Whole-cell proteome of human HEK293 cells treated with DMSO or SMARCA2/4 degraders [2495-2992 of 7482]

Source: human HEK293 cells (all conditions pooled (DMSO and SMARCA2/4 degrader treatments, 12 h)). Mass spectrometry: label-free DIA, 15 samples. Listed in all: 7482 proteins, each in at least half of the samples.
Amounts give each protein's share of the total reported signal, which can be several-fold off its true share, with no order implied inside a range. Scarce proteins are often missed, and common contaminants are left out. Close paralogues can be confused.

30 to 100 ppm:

| Gene | Accession |
| --- | --- |
| AATF | Q9NY61 |
| ABCC1 | P33527 |
| ABI1 | Q8IZP0 |
| ABR | Q12979 |
| ACACA | Q13085 |
| ACBD5 | Q5T8D3 |
| ACOT8 | O14734 |
| ADAM9 | Q13443 |
| ADD1 | P35611 |
| ADK | P55263 |
| AGPAT2 | O15120 |
| AGPAT3 | Q9NRZ7 |
| AGTRAP | Q6RW13 |
| AHCTF1 | Q8WYP5 |
| AHCYL1 | O43865 |
| AIP | O00170 |
| AKR7A2 | O43488 |
| ALG10 | Q5BKT4 |
| ALG2 | Q9H553 |
| ALG6 | Q9Y672 |
| ALKBH5 | Q6P6C2 |
| ANAPC7 | Q9UJX3 |
| ANP32E | Q9BTT0 |
| APEH | P13798 |
| APH1A | Q96BI3 |
| ARL2 | P36404 |
| ARL6IP6 | Q8N6S5 |
| ASCC2 | Q9H1I8 |
| ASCC3 | Q8N3C0 |
| ASH2L | Q9UBL3 |
| ATF3 | P18847 |
| ATL3 | Q6DD88 |
| ATP2B2 | Q01814 |
| ATP2B4 | P23634 |
| ATP5PF | P18859 |
| ATP6V1G1 | O75348 |
| AURKAIP1 | Q9NWT8 |
| B2M | P61769 |
| B4GAT1 | O43505 |
| BACC1 | Q8IXM2 |
| BAK1 | Q16611 |
| BAZ2A | Q9UIF9 |
| BCCIP | Q9P287 |
| BET1 | O15155 |
| BPTF | Q12830 |
| BUD23 | O43709 |
| BUD31 | P41223 |
| CAB39 | Q9Y376 |
| CADM4 | Q8NFZ8 |
| CARHSP1 | Q9Y2V2 |
| CAST | P20810 |
| CBX8 | Q9HC52 |
| CC2D1A | Q6P1N0 |
| CCDC137 | Q6PK04 |
| CCDC51 | Q96ER9 |
| CCDC71 | Q8IV32 |
| CCDC9 | Q9Y3X0 |
| CCNYL1 | Q8N7R7 |
| CD46 | P15529 |
| CD55 | P08174 |
| CDC123 | O75794 |
| CDC23 | Q9UJX2 |
| CDC42BPA | Q5VT25 |
| CDC42BPB | Q9Y5S2 |
| CDK9 | P50750 |
| CDKN2A | P42771 |
| CDKN2AIP | Q9NXV6 |
| CELF2 | O95319 |
| CERS6 | Q6ZMG9 |
| CHAF1A | Q13111 |
| CHCHD2 | Q9Y6H1 |
| CHRAC1 | Q9NRG0 |
| CIAPIN1 | Q6FI81 |
| CKAP2 | Q8WWK9 |
| CLASP1 | Q7Z460 |
| CLUH | O75153 |
| CMTM4 | Q8IZR5 |
| CMTR1 | Q8N1G2 |
| CNOT3 | O75175 |
| COA3 | Q9Y2R0 |
| COA7 | Q96BR5 |
| COPS2 | P61201 |
| COPS5 | Q92905 |
| COPS6 | Q7L5N1 |
| COPS8 | Q99627 |
| COQ8B | Q96D53 |
| COX15 | Q7KZN9 |
| COX17 | Q14061 |
| CREG1 | O75629 |
| CRK | P46108 |
| CRNKL1 | Q9BZJ0 |
| CSK | P41240 |
| CSNK1G3 | Q9Y6M4 |
| CTDNEP1 | O95476 |
| CTSA | P10619 |
| CTSL | P07711 |
| CUL1 | Q13616 |
| CUX1 | P39880 |
| CYP20A1 | Q6UW02 |
| CYP4X1 | Q8N118 |
| CYRIB | Q9NUQ9 |
| DDAH2 | O95865 |
| DDX24 | Q9GZR7 |
| DDX51 | Q8N8A6 |
| DEGS1 | O15121 |
| DGKE | P52429 |
| DHFR | P00374 |
| DHTKD1 | Q96HY7 |
| DHX29 | Q7Z478 |
| DHX40 | Q8IX18 |
| DHX8 | Q14562 |
| DIMT1 | Q9UNQ2 |
| DNAJC2 | Q99543 |
| DNAJC9 | Q8WXX5 |
| DNM3 | Q9UQ16 |
| DNTTIP2 | Q5QJE6 |
| DOLPP1 | Q86YN1 |
| DPF2 | Q92785 |
| DPP3 | Q9NY33 |
| DPY19L1 | Q2PZI1 |
| DPYSL5 | Q9BPU6 |
| DSC2 | Q02487 |
| DST | Q03001 |
| DTNA | Q9Y4J8 |
| DYNC1LI2 | O43237 |
| ECD | O95905 |
| ECE1 | P42892 |
| EED | O75530 |
| EFR3A | Q14156 |
| EHD1 | Q9H4M9 |
| EHD4 | Q9H223 |
| EIF2B1 | Q14232 |
| EIF2B3 | Q9NR50 |
| EIF4E2 | O60573 |
| EIF4G3 | O43432 |
| ELP1 | O95163 |
| EMB | Q6PCB8 |
| ENPP4 | Q9Y6X5 |
| ENSEMBL:ENSBTAP00000016046 | ENSEMBL:ENSBTAP00000016046 |
| ENSEMBL:ENSBTAP00000018574 | ENSEMBL:ENSBTAP00000018574 |
| ERCC3 | P19447 |
| ERGIC2 | Q96RQ1 |
| ERI3 | O43414 |
| EXD2 | Q9NVH0 |
| EXOC1 | Q9NV70 |
| EXOC2 | Q96KP1 |
| EXOSC1 | Q9Y3B2 |
| EXOSC2 | Q13868 |
| EXOSC7 | Q15024 |
| FAF1 | Q9UNN5 |
| FAHD2A | Q96GK7 |
| FAM114A2 | Q9NRY5 |
| FAM120A | Q9NZB2 |
| FAM184A | Q8NB25 |
| FAM241A | Q8N8J7 |
| FAM8A1 | Q9UBU6 |
| FAM98A | Q8NCA5 |
| FANCI | Q9NVI1 |
| FKRP | Q9H9S5 |
| FMC1 | Q96HJ9 |
| FMNL2 | Q96PY5 |
| FRG1 | Q14331 |
| FTO | Q9C0B1 |
| GALK1 | P51570 |
| GALNT1 | Q10472 |
| GATC | O43716 |
| GBF1 | Q92538 |
| GDE1 | Q9NZC3 |
| GDPD1 | Q8N9F7 |
| GEMIN2 | O14893 |
| GEMIN6 | Q8WXD5 |
| GFM2 | Q969S9 |
| GGCX | P38435 |
| GLDC | P23378 |
| GMDS | O60547 |
| GNB4 | Q9HAV0 |
| GNL1 | P36915 |
| GNL3L | Q9NVN8 |
| GNPDA1 | P46926 |
| GOLPH3 | Q9H4A6 |
| GPKOW | Q92917 |
| GRAMD1A | Q96CP6 |
| GRN | P28799 |
| GSK3A | P49840 |
| GSPT2 | Q8IYD1 |
| GTPBP1 | O00178 |
| GTPBP10 | A4D1E9 |
| GUK1 | Q16774 |
| GUSB | P08236 |
| HAT1 | O14929 |
| HBS1L | Q9Y450 |
| HDDC2 | Q7Z4H3 |
| HDGFL3 | Q9Y3E1 |
| HEBP2 | Q9Y5Z4 |
| HELLS | Q9NRZ9 |
| HERC2 | O95714 |
| HGS | O14964 |
| HIP1R | O75146 |
| HS2ST1 | Q7LGA3 |
| HSD17B7 | P56937 |
| HSPA2 | P54652 |
| HUWE1 | Q7Z6Z7 |
| IDI1 | Q13907 |
| IER3IP1 | Q9Y5U9 |
| IGF1R | P08069 |
| ILK | Q13418 |
| INCENP | Q9NQS7 |
| INTS11 | Q5TA45 |
| ISYNA1 | Q9NPH2 |
| ITPRID2 | P28290 |
| KAT7 | O95251 |
| KDM1A | O60341 |
| KIDINS220 | Q9ULH0 |
| KIF20A | O95235 |
| KIF22 | Q14807 |
| KIF23 | Q02241 |
| KIF4A | O95239 |
| KIN | O60870 |
| KLHDC4 | Q8TBB5 |
| KNOP1 | Q1ED39 |
| KRI1 | Q8N9T8 |
| LAMTOR2 | Q9Y2Q5 |
| LANCL2 | Q9NS86 |
| LENG8 | Q96PV6 |
| LLPH | Q9BRT6 |
| LMO7 | Q8WWI1 |
| LONP2 | Q86WA8 |
| LPCAT3 | Q6P1A2 |
| LRCH2 | Q5VUJ6 |
| LYPLA2 | O95372 |
| LYPLAL1 | Q5VWZ2 |
| LYRM2 | Q9NU23 |
| MACO1 | Q8N5G2 |
| MACROH2A1 | O75367 |
| MAD2L1 | Q13257 |
| MAGED2 | Q9UNF1 |
| MAN1B1 | Q9UKM7 |
| MAN2A1 | Q16706 |
| MAP1LC3B2/MAP1LC3B | A6NCE7 |
| MAP2K4 | P45985 |
| MAP7D1 | Q3KQU3 |
| MAZ | P56270 |
| MCCC1 | Q96RQ3 |
| MCU | Q8NE86 |
| MED24 | O75448 |
| MET | P08581 |
| MFF | Q9GZY8 |
| MFGE8 | Q08431 |
| MGME1 | Q9BQP7 |
| MIA2 | Q96PC5 |
| MICA | Q29983 |
| MICU1 | Q9BPX6 |
| MIEF1 | Q9NQG6 |
| MIEN1 | Q9BRT3 |
| MIOS | Q9NXC5 |
| MIX23 | Q4VC31 |
| MORF4L1 | Q9UBU8 |
| MORF4L2 | Q15014 |
| MPHOSPH8 | Q99549 |
| MPRIP | Q6WCQ1 |
| MPV17L2 | Q567V2 |
| MRPL42 | Q9Y6G3 |
| MRPS21 | P82921 |
| MSH2 | P43246 |
| MSH3 | P20585 |
| MSI2 | Q96DH6 |
| MSMO1 | Q15800 |
| MT-ND1 | P03886 |
| MTA1 | Q13330 |
| MTAP | Q13126 |
| MTARC1 | Q5VT66 |
| MTG1 | Q9BT17 |
| MTIF2 | P46199 |
| MTPAP | Q9NVV4 |
| MUL1 | Q969V5 |
| MYADM | Q96S97 |
| MYL1 | P05976 |
| MYOF | Q9NZM1 |
| NAE1 | Q13564 |
| NARS2 | Q96I59 |
| NCAPD2 | Q15021 |
| NCAPH | Q15003 |
| NEFL | P07196 |
| NELFB | Q8WX92 |
| NKAP | Q8N5F7 |
| NLE1 | Q9NVX2 |
| NOL10 | Q9BSC4 |
| NOL12 | Q9UGY1 |
| NOL7 | Q9UMY1 |
| NOTCH2 | Q04721 |
| NRAS | P01111 |
| NSRP1 | Q9H0G5 |
| NSUN5 | Q96P11 |
| NT5C3A | Q9H0P0 |
| NT5DC3 | Q86UY8 |
| NTMT1 | Q9BV86 |
| ODR4 | Q5SWX8 |
| OSBPL3 | Q9H4L5 |
| OXSR1 | O95747 |
| PACSIN3 | Q9UKS6 |
| PAK2 | Q13177 |
| PBDC1 | Q9BVG4 |
| PBXIP1 | Q96AQ6 |
| PCID2 | Q5JVF3 |
| PCNP | Q8WW12 |
| PDCL3 | Q9H2J4 |
| PDE3B | Q13370 |
| PDGFD | Q9GZP0 |
| PDK1 | Q15118 |
| PDK3 | Q15120 |
| PDPR | Q8NCN5 |
| PDXDC1 | Q6P996 |
| PEX19 | P40855 |
| PFDN1 | O60925 |
| PFKL | P17858 |
| PHIP | Q8WWQ0 |
| PHRF1 | Q9P1Y6 |
| PIGK | Q92643 |
| PIGW | Q7Z7B1 |
| PITPNB | P48739 |
| PKN2 | Q16513 |
| PNPLA6 | Q8IY17 |
| POFUT1 | Q9H488 |
| POFUT2 | Q9Y2G5 |
| POLR1A | O95602 |
| POLR2B | P30876 |
| POMGNT2 | Q8NAT1 |
| POMK | Q9H5K3 |
| PPAT | Q06203 |
| PPIL4 | Q8WUA2 |
| PPME1 | Q9Y570 |
| PPOX | P50336 |
| PPP1R9B | Q96SB3 |
| PPP3CA | Q08209 |
| PPP4C | P60510 |
| PPP6R3 | Q5H9R7 |
| PPWD1 | Q96BP3 |
| PRNP | P04156 |
| PRPF38A | Q8NAV1 |
| PSME1 | Q06323 |
| PSMG1 | O95456 |
| PTCD1 | O75127 |
| PTGR3 | Q8N4Q0 |
| PTPA | Q15257 |
| PTPN11 | Q06124 |
| PTRHD1 | Q6GMV3 |
| PUS1 | Q9Y606 |
| PWP1 | Q13610 |
| QSOX2 | Q6ZRP7 |
| RAB27A | P51159 |
| RABL6 | Q3YEC7 |
| RADX | Q6NSI4 |
| RCL1 | Q9Y2P8 |
| REPS1 | Q96D71 |
| RFC1 | P35251 |
| RIDA | P52758 |
| RNASET2 | O00584 |
| RPA3 | P35244 |
| RPF2 | Q9H7B2 |
| RPIA | P49247 |
| RPP25L | Q8N5L8 |
| RPP38 | P78345 |
| RPS19BP1 | Q86WX3 |
| RRAGC | Q9HB90 |
| RRP15 | Q9Y3B9 |
| RRP36 | Q96EU6 |
| RRP7A | Q9Y3A4 |
| S100A13 | Q99584 |
| SAP30BP | Q9UHR5 |
| SART3 | Q15020 |
| SCAF1 | Q9H7N4 |
| SCAF11 | Q99590 |
| SCIN | Q9Y6U3 |
| SCPEP1 | Q9HB40 |
| SDAD1 | Q9NVU7 |
| SDCBP | O00560 |
| SEC11C | Q9BY50 |
| SEC24B | O95487 |
| SEC31A | O94979 |
| SFSWAP | Q12872 |
| SFXN4 | Q6P4A7 |
| SKIC3 | Q6PGP7 |
| SLAIN2 | Q9P270 |
| SLC16A10 | Q8TF71 |
| SLC19A1 | P41440 |
| SLC1A4 | P43007 |
| SLC25A12 | O75746 |
| SLC25A19 | Q9HC21 |
| SLC25A20 | O43772 |
| SLC25A21 | Q9BQT8 |
| SLC27A2 | O14975 |
| SLC2A3 | P11169 |
| SLC30A9 | Q6PML9 |
| SLC4A1AP | Q9BWU0 |
| SLC4A2 | P04920 |
| SLC5A6 | Q9Y289 |
| SLK | Q9H2G2 |
| SMIM20 | Q8N5G0 |
| SMIM8 | Q96KF7 |
| SMPDL3B | Q92485 |
| SMURF1 | Q9HCE7 |
| SNAP29 | O95721 |
| SNX6 | Q9UNH7 |
| SPG7 | Q9UQ90 |
| SPR | P35270 |
| SQLE | Q14534 |
| SQOR | Q9Y6N5 |
| SQSTM1 | Q13501 |
| SRC | P12931 |
| SRCAP | Q6ZRS2 |
| SREK1 | Q8WXA9 |
| SRP19 | P09132 |
| SRPK2 | P78362 |
| STAT3 | P40763 |
| STK26 | Q9P289 |
| STX18 | Q9P2W9 |
| STX5 | Q13190 |
| SUPT4H1 | P63272 |
| SVIL | O95425 |
| SYNE2 | Q8WXH0 |
| SYNGR1 | O43759 |
| TACC1 | O75410 |
| TAMM41 | Q96BW9 |
| TANGO6 | Q9C0B7 |
| TAOK1 | Q7L7X3 |
| TAP2 | Q03519 |
| TASOR | Q9UK61 |
| TBCE | Q15813 |
| TDRKH | Q9Y2W6 |
| TERF2IP | Q9NYB0 |
| TFIP11 | Q9UBB9 |
| TLE3 | Q04726 |
| TM7SF2 | O76062 |
| TMBIM6 | P55061 |
| TMEM181 | Q9P2C4 |
| TMEM223 | A0PJW6 |
| TMEM41A | Q96HV5 |
| TMEM63B | Q5T3F8 |
| TNPO3 | Q9Y5L0 |
| TOLLIP | Q9H0E2 |
| TOM1 | O60784 |
| TOMM5 | Q8N4H5 |
| TOP2B | Q02880 |
| TRABD | Q9H4I3 |
| TRIM25 | Q14258 |
| TRIOBP | Q9H2D6 |
| TRIR | Q9BQ61 |
| TRMT112 | Q9UI30 |
| TRMT1L | Q7Z2T5 |
| TRMU | O75648 |
| TRRAP | Q9Y4A5 |
| TSG101 | Q99816 |
| TSPAN13 | O95857 |
| TSPAN6 | O43657 |
| TSPO | P30536 |
| TTC19 | Q6DKK2 |
| TUBB2A | Q13885 |
| TXN2 | Q99757 |
| TXNDC9 | O14530 |
| TXNL4A | P83876 |
| TXNRD1 | Q16881 |
| TYK2 | P29597 |
| UBA3 | Q8TBC4 |
| UBE2J1 | Q9Y385 |
| UBE4A | Q14139 |
| UBQLN1 | Q9UMX0 |
| UBXN1 | Q04323 |
| UCHL5 | Q9Y5K5 |
| UFSP2 | Q9NUQ7 |
| URB1 | O60287 |
| UROD | P06132 |
| USP11 | P51784 |
| UTP18 | Q9Y5J1 |
| UTP25 | Q68CQ4 |
| VBP1 | P61758 |
| VPS72 | Q15906 |
| VTI1A | Q96AJ9 |
| WARS1 | P23381 |
| WASF2 | Q9Y6W5 |
| WDR3 | Q9UNX4 |
| WDR36 | Q8NI36 |
| WDR6 | Q9NNW5 |
| WLS | Q5T9L3 |
| XPC | Q01831 |
| XPNPEP1 | Q9NQW7 |
| YIPF5 | Q969M3 |
| YIPF6 | Q96EC8 |
| YKT6 | O15498 |
| YTHDC2 | Q9H6S0 |
| YTHDF3 | Q7Z739 |
| YY1 | P25490 |
| ZC3H13 | Q5T200 |
| ZCCHC8 | Q6NZY4 |
| ZDHHC13 | Q8IUH4 |
| ZKSCAN8 | Q15776 |
| ZNF324 | O75467 |
| ZNF598 | Q86UK7 |
| ZNF622 | Q969S3 |